Title: Mannan-binding lectin serine protease 2 (Masp2), Rattus norvegicus

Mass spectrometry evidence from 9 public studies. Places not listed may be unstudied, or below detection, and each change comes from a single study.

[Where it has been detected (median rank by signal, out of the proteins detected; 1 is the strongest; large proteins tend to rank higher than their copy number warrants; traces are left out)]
  PC12 cells — no. 110 of 3900 (1 study)
  blood plasma — no. 140 of 670 (2 studies, 140 to 150)
  INS-1E cells — no. 1100 of 10000 (1 study)
  right atrium — no. 3700 of 5700 (1 study)
  left atrium — no. 3800 of 5600 (1 study)
  heart — no. 4300 of 6700 (1 study)
  glomerulus — no. 4100 of 6200 (1 study)

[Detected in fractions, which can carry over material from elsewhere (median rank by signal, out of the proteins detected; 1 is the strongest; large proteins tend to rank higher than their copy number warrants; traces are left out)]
  INS-1E cells, cytoplasm — no. 510 of 6800 (1 study)

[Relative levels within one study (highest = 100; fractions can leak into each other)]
  fractions of INS-1E cells: cytoplasm 100, whole 38, nucleus 1, membranes 1

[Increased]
  4 h after 13.5 min ischemia-reperfusion vs early time point, without preconditioning, in left ventricular myocardium of adult male Sprague-Dawley rats: 1.7x (n=8)
  3 h after oleic acid vs before treatment, in lung tissue of rats: 3.4x (n=3)
  6 h after oleic acid vs before treatment, in lung tissue of rats: 3x (n=3)

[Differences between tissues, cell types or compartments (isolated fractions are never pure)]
  cytoplasm vs total lysate, in Rattus norvegicus INS-1E cells: 2.1x higher (n=3)
  membrane fraction vs total lysate, in Rattus norvegicus INS-1E cells: 43x lower (n=3)
  nucleus vs total lysate, in Rattus norvegicus INS-1E cells: 34x lower (n=3)
  right atrium vs right ventricle, in heart tissue of rats: 2.6x higher (n=3)